Os07g0539400 Os07g0539400 protein in Oryza sativa

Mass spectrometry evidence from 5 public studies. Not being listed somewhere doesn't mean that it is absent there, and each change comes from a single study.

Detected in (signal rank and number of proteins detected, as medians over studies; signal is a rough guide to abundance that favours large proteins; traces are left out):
shoot | no. 830 of 4300 (1 study)
shoot (Oryza sativa with Rhizoctonia solani) | no. 880 of 4300 (1 study)
seedling | no. 1500 of 4200 (1 study)
leaf | no. 2200 of 7500 (3 studies, 2000 to 3000)

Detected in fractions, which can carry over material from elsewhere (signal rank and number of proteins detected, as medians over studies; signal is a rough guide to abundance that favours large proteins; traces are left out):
shoot, extracellular vesicles (Oryza sativa with Rhizoctonia solani) | no. 730 of 3300 (1 study)
shoot, extracellular vesicles | no. 820 of 3900 (1 study)

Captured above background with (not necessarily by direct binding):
pull-down from GPX1-overexpressing line vs wild type, in pull-downs from native extracts of 2-week-old rice seedlings: 4.1-fold (n=3)